**Kinesin light chain (klc-2), Caenorhabditis elegans [P46822]**

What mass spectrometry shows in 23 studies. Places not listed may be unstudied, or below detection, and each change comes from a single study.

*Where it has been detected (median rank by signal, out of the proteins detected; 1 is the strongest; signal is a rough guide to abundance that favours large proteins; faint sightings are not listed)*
young adult	no. 880 of 5200 (2 studies, 660 to 1100)
whole organism	no. 880 of 4100 (6 studies, 620 to 1400)
whole animal	no. 1100 of 4700 (4 studies, 810 to 2300)
dauer larva	no. 910 of 3100 (1 study)
L4 larva	no. 1300 of 6000 (1 study)
larva	no. 1200 of 3300 (1 study)
whole body	no. 1600 of 5100 (7 studies, 820 to 3600)
adult worm	no. 1400 of 2100 (1 study)

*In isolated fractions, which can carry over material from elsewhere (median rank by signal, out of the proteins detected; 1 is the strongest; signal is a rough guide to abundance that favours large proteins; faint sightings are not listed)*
whole-animal lysate, soluble fraction	no. 760 of 4000 (1 study)
whole-animal lysate, insoluble fraction	no. 620 of 2700 (1 study)

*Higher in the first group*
day 6 vs day 0, wild type — insoluble protein aggregates from Caenorhabditis elegans — 1.8-fold (n=3)

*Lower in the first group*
added Hsp16.2 vs no added chaperone — insoluble fraction of lysate from non-synchronized hsp-17 deletion Caenorhabditis elegans heated at 37 °C — 3.4-fold (n=4)

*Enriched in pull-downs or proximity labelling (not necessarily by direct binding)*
GCN-1 pull-down vs N2 control — GFP-Trap pull-downs from Caenorhabditis elegans — 2.2-fold (n=3)
Sip1 pull-down vs pre-immune serum control, at 37 °C — antiserum co-immunoprecipitations from lysate of mixed-stage Caenorhabditis elegans worms — 2.6-fold (n=3)